PRAF1 (PH, RCC1 and FYVE domains-containing protein 1), Arabidopsis thaliana

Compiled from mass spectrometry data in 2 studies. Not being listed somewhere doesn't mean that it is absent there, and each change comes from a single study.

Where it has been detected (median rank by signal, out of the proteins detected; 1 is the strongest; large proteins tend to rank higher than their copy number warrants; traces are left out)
  whole plant: no. 3200 of 10000 (1 study)

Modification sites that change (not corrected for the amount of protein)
  S792 phosphorylation (Q947D2): phosphate vs phosphate-starved — Arabidopsis thaliana suspension cell cultures — 6.8× higher (n=4)
  S792 phosphorylation (Q947D2): phosphate vs phosphite — Arabidopsis thaliana suspension cell cultures — 7.8× higher (n=3)
  S798 phosphorylation (Q947D2): phosphate vs phosphate-starved — Arabidopsis thaliana suspension cell cultures — 6.4× higher (n=4)
  S798 phosphorylation (Q947D2): phosphate vs phosphite — Arabidopsis thaliana suspension cell cultures — 8× higher (n=3)